# Triticum aestivum Transmembrane 9 superfamily member (LOC123098126)

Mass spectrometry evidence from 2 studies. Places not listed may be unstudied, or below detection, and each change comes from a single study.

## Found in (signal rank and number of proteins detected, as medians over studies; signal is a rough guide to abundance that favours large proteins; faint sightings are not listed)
- root [#710 of 6100 (1 study)]
- leaf [#1600 of 4100 (1 study)]

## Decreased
- drought (20% PEG-6000, 8 days) vs control — leaves of hydroponically grown wheat seedlings (cultivar Leningradskaya 6) — 1.5x (n=3)